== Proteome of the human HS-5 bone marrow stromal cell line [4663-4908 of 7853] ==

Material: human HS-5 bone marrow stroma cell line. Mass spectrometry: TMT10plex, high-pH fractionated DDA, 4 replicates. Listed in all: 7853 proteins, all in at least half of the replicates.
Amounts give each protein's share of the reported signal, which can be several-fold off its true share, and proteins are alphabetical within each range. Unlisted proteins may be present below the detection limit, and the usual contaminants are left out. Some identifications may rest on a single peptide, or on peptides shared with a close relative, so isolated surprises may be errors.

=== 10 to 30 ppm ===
- A0A087WV05 c-Myc-binding protein
- ABCB10 ATP-binding cassette sub-family B member 10, mitochondrial
- ACSF3 Malonate--CoA ligase ACSF3, mitochondrial
- ACYP2 Acylphosphatase-2
- ADAM12 Disintegrin and metalloproteinase domain-containing protein 12
- AGAP3 Arf-GAP with GTPase, ANK repeat and PH domain-containing protein 3
- AGRN Agrin
- AHCYL2 Adenosylhomocysteinase 3
- AIFM2 Ferroptosis suppressor protein 1
- AIG1 Androgen-induced gene 1 protein
- AKAP1 A-kinase anchor protein 1, mitochondrial
- AMFR E3 ubiquitin-protein ligase AMFR
- AP4B1 AP-4 complex subunit beta-1
- ARFRP1 ADP-ribosylation factor-related protein 1
- ARHGAP24 Rho GTPase-activating protein 24
- ARHGEF10L Rho guanine nucleotide exchange factor 10-like protein
- ARK2N Protein ARK2N
- ATG5 Autophagy protein 5
- ATP9A Phospholipid-transporting ATPase
- BBS9 Protein PTHB1
- BCAS3 BCAS3 microtubule associated cell migration factor
- BIN3 Bridging integrator 3
- BNIP3 BCL2/adenovirus E1B 19 kDa protein-interacting protein 3
- BPHL Serine hydrolase BPHL
- BRD3 Bromodomain-containing protein 3
- BRK1 Protein BRICK1
- BST1 ADP-ribosyl cyclase/cyclic ADP-ribose hydrolase 2
- C17ORF80 Mitochondrial nucleoid associated protein 1
- C2orf69 Mitochondrial protein C2orf69
- CARD10 Caspase recruitment domain-containing protein 10
- CCDC18 Coiled-coil domain-containing protein 18
- CCDC51 Mitochondrial potassium channel
- CCN2 CCN family member 2
- CCNK Cyclin-K
- CD82 CD82 antigen
- CDK11B Cyclin-dependent kinase 11B
- CENPC Centromere protein C
- CES2 Cocaine esterase
- CETN3 Centrin-3
- CFAP20 Cilia- and flagella-associated protein 20
- CFAP36 Cilia- and flagella-associated protein 36
- CHD8 Chromodomain-helicase-DNA-binding protein 8
- CHD9 Chromodomain-helicase-DNA-binding protein 9
- CNOT11 CCR4-NOT transcription complex subunit 11
- COX20 Cytochrome c oxidase assembly protein COX20, mitochondrial
- CRACR2A EF-hand calcium-binding domain-containing protein 4B
- CXXC1 CXXC-type zinc finger protein 1
- DAPK3 Death-associated protein kinase 3
- DCUN1D3 DCN1-like protein 3
- DDA1 DET1- and DDB1-associated protein 1
- DGCR8 Microprocessor complex subunit DGCR8
- DHODH Dihydroorotate dehydrogenase (quinone), mitochondrial
- DNAJB2 DnaJ homolog subfamily B member 2
- DNASE1L1 Deoxyribonuclease-1-like 1
- DNTTIP1 Deoxynucleotidyltransferase terminal-interacting protein 1
- DOCK8 Dedicator of cytokinesis protein 8
- DPAGT1 UDP-N-acetylglucosamine--dolichyl-phosphate N-acetylglucosaminephosphotransferase
- DTNA Dystrobrevin alpha
- EBF1 Transcription factor COE1
- ECI1 Enoyl-CoA delta isomerase 1, mitochondrial
- ECSIT Evolutionarily conserved signaling intermediate in Toll pathway, mitochondrial
- EFEMP1 EGF-containing fibulin-like extracellular matrix protein 1
- ELL RNA polymerase II elongation factor ELL
- ELMSAN1 ELM2 and SANT domain-containing protein 1
- EPB41L1 Band 4.1-like protein 1
- EXOSC1 Exosome complex component CSL4
- FADD FAS-associated death domain protein
- FAM133B Protein FAM133B
- FAM83H Protein FAM83H
- FBLIM1 Filamin-binding LIM protein 1
- FBXL4 F-box/LRR-repeat protein 4
- FCHSD1 F-BAR and double SH3 domains protein 1
- FHOD3 FH1/FH2 domain-containing protein 3
- FOSL2 Fos-related antigen 2
- FRA10AC1 Protein FRA10AC1
- GADD45GIP1 Large ribosomal subunit protein mL64
- GCLC Glutamate--cysteine ligase catalytic subunit
- GDAP1 Ganglioside-induced differentiation-associated protein 1
- GEMIN2 Gem-associated protein 2
- GEMIN7 Gem-associated protein 7
- GET4 Golgi to ER traffic protein 4 homolog
- GM2A Ganglioside GM2 activator
- GNAI1 Guanine nucleotide-binding protein G(i) subunit alpha-1
- GPATCH11 G patch domain-containing protein 11
- GPR107 G protein-coupled receptor 107, isoform CRA_c
- GRAMD1B GRAM domain-containing protein 1B
- GSTM3 Glutathione S-transferase Mu 3
- HERC3 Probable E3 ubiquitin-protein ligase HERC3
- HERC5 E3 ISG15--protein ligase HERC5
- HPS6 BLOC-2 complex member HPS6
- HSDL1 Inactive hydroxysteroid dehydrogenase-like protein 1
- HYPK Huntingtin-interacting protein K
- IFIT2 Interferon-induced protein with tetratricopeptide repeats 2
- IL6ST Interleukin-6 receptor subunit beta
- JAGN1 Protein jagunal homolog 1
- KATNB1 Katanin p80 WD40 repeat-containing subunit B1
- KCTD18 BTB/POZ domain-containing protein KCTD18
- KCTD21 BTB/POZ domain-containing protein KCTD21
- KHDC4 KH homology domain-containing protein 4
- KIF16B Kinesin-like protein KIF16B
- KLC4 Kinesin light chain 4
- KLHL22 Kelch-like protein 22
- LRRC7 Leucine-rich repeat-containing protein 7
- LRWD1 Leucine-rich repeat and WD repeat-containing protein 1
- LUC7L2 Putative RNA-binding protein Luc7-like 2
- LYRM4 LYR motif-containing protein 4
- LZTR1 Leucine-zipper-like transcriptional regulator 1
- MACROH2A2 Core histone macro-H2A.2
- MAGEC2 Melanoma-associated antigen C2
- MAP3K3 Mitogen-activated protein kinase kinase kinase 3
- MBD1 Methyl-CpG-binding domain protein 1
- MCM3AP Germinal-center associated nuclear protein
- MCOLN1 Mucolipin-1
- MECR Enoyl-[acyl-carrier-protein] reductase, mitochondrial
- MED4 Mediator of RNA polymerase II transcription subunit 4
- MGRN1 E3 ubiquitin-protein ligase MGRN1
- MICOS13 MICOS complex subunit MIC13
- MOB2 MOB kinase activator 2
- MPP2 MAGUK p55 subfamily member 2
- MRPL13 39S ribosomal protein L13, mitochondrial
- MRPS33 Small ribosomal subunit protein mS33
- MTM1 Myotubularin
- MVK Mevalonate kinase
- MYO10 Unconventional myosin-X
- NAXD ATP-dependent (S)-NAD(P)H-hydrate dehydratase
- NBEAL1 Neurobeachin-like protein 1
- NCOA4 Nuclear receptor coactivator 4
- NDUFB11 NADH dehydrogenase [ubiquinone] 1 beta subcomplex subunit 11, mitochondrial
- NEDD4L E3 ubiquitin-protein ligase NEDD4-like
- NEK4 Serine/threonine-protein kinase Nek4
- NFATC1 Nuclear factor of-activated T-cells, cytoplasmic 1
- NKAP NF-kappa-B-activating protein
- NMNAT1 Nicotinamide/nicotinic acid mononucleotide adenylyltransferase 1
- OFD1 Centriole and centriolar satellite protein OFD1
- OTUD4 OTU domain-containing protein 4
- OTUD6B OTU domain containing 6B, isoform CRA_b
- P0575_mouse_Nlrp10
- PAAF1 Proteasomal ATPase-associated factor 1
- PAFAH1B3 Platelet-activating factor acetylhydrolase IB subunit alpha1
- PARVB Beta-parvin
- PCLAF PCNA-associated factor
- PECR Peroxisomal trans-2-enoyl-CoA reductase
- PEDS1-UBE2V1 HCG2044781
- PEX1 Peroxisome biogenesis factor 1
- PEX16 Peroxisomal membrane protein PEX16
- PEX3 Peroxisomal biogenesis factor 3
- PEX5 Peroxisomal targeting signal 1 receptor
- PIN4 Peptidyl-prolyl cis-trans isomerase NIMA-interacting 4
- PIP5K1A Phosphatidylinositol 4-phosphate 5-kinase type-1 alpha
- PLXNA1 Plexin-A1
- PNISR Arginine/serine-rich protein PNISR
- POT1 POT1 protection of telomeres 1 homolog (S. pombe), isoform CRA_a
- PRPF18 Pre-mRNA-splicing factor 18
- PRR11 Proline-rich protein 11
- PSMG3 Proteasome assembly chaperone 3
- PTER N-acetyltaurine hydrolase
- PTPN13 Tyrosine-protein phosphatase non-receptor type 13
- PTX3 Pentraxin-related protein PTX3
- PUS7L Pseudouridylate synthase PUS7L
- R3HCC1 R3H and coiled-coil domain-containing protein 1
- RAB30 Ras-related protein Rab-30
- RAB33B Ras-related protein Rab-33B
- RABL2A Rab-like protein 2A
- RAD1 Cell cycle checkpoint protein RAD1
- RALGPS2 Ras-specific guanine nucleotide-releasing factor RalGPS2
- RBCK1 RanBP-type and C3HC4-type zinc finger-containing protein 1
- RBM45 RNA-binding protein 45
- RETREG3 Reticulophagy regulator 3
- RNASEH2A Ribonuclease H2 subunit A
- RNF167 E3 ubiquitin-protein ligase RNF167
- RPA3 Replication protein A 14 kDa subunit
- RPRD1A Regulation of nuclear pre-mRNA domain-containing protein 1A
- RPUSD2 Pseudouridylate synthase RPUSD2
- RSBN1L Round spermatid basic protein 1-like protein
- SAMD9L Sterile alpha motif domain-containing protein 9-like
- SETD2 Histone-lysine N-methyltransferase SETD2
- SF3B4 Splicing factor 3B subunit 4
- SGSH N-sulphoglucosamine sulphohydrolase
- SHKBP1 SH3KBP1 binding protein 1, isoform CRA_c
- SHROOM1 Protein Shroom1
- SIGMAR1 Sigma non-opioid intracellular receptor 1
- SLC2A3 Solute carrier family 2, facilitated glucose transporter member 3
- SLC30A7 Zinc transporter 7
- SNRPD1 Small nuclear ribonucleoprotein Sm D1
- SNX16 Sorting nexin-16
- SNX21 Sorting nexin-21
- SP3 Transcription factor Sp3
- SPG21 Maspardin
- SPPL2A Signal peptide peptidase-like 2A
- SPTY2D1 Protein SPT2 homolog
- SREK1IP1 Protein SREK1IP1
- STRIP2 Striatin-interacting protein 2
- SULT1B1 Sulfotransferase 1B1
- SUMO3 Small ubiquitin-related modifier 3
- TACO1 Translational activator of cytochrome c oxidase 1
- TASOR2 Protein TASOR 2
- TBC1D10A TBC1 domain family member 10A
- TBP TATA-box-binding protein
- TCAF2 TRPM8 channel-associated factor 2
- TDP2 Tyrosyl-DNA phosphodiesterase 2
- TECPR2 Tectonin beta-propeller repeat-containing protein 2
- TEP1 Telomerase protein component 1
- TFPI2 Tissue factor pathway inhibitor 2
- TIMM29 Mitochondrial import inner membrane translocase subunit Tim29
- TMEM209 Transmembrane protein 209
- TOMM22 Mitochondrial import receptor subunit TOM22 homolog
- TOR1A Torsin-1A
- TPRG1L Tumor protein p63-regulated gene 1-like protein
- TRAF3IP1 TRAF3-interacting protein 1
- TRAPPC2 Trafficking protein particle complex subunit 2
- TRIM38 E3 ubiquitin-protein ligase TRIM38
- TRIM47 E3 ubiquitin-protein ligase TRIM47
- TRMT10A tRNA methyltransferase 10 homolog A
- TRNAU1AP tRNA selenocysteine 1-associated protein 1
- TSC22D3 TSC22 domain family protein 3
- TSPAN10 Tetraspanin
- TSR3 18S rRNA aminocarboxypropyltransferase
- TSSC1 Protein TSSC1
- TTC28 Tetratricopeptide repeat protein 28
- TUT1 Speckle targeted PIP5K1A-regulated poly(A) polymerase
- TXNL4A Thioredoxin-like protein 4A
- UBE2T Ubiquitin-conjugating enzyme E2 T
- UBQLN1 Ubiquilin-1
- UBQLN2 Ubiquilin-2
- UFC1 Ubiquitin-fold modifier-conjugating enzyme 1
- USE1 Vesicle transport protein USE1
- VAMP4 Vesicle-associated membrane protein 4
- VPS13B Intermembrane lipid transfer protein VPS13B
- WDR13 WD repeat-containing protein 13
- WDR37 WD repeat-containing protein 37
- WDR45B WD repeat domain phosphoinositide-interacting protein 3
- WDR47 WD repeat-containing protein 47
- WDR62 WD repeat-containing protein 62
- WDR77 Methylosome protein WDR77
- WWP2 NEDD4-like E3 ubiquitin-protein ligase WWP2
- YIPF4 Protein YIPF4
- ZFAND6 AN1-type zinc finger protein 6
- ZFYVE26 Zinc finger FYVE domain-containing protein 26
- ZFYVE9 Zinc finger FYVE domain-containing protein 9
- ZNF217 Zinc finger protein 217
- ZNF281 Zinc finger protein 281
- ZNF384 Zinc finger protein 384
- ZNF512B Zinc finger protein 512B
- ZNF532 Zinc finger protein 532
- ZNF579 Zinc finger protein 579
- ZNF615 Zinc finger protein 615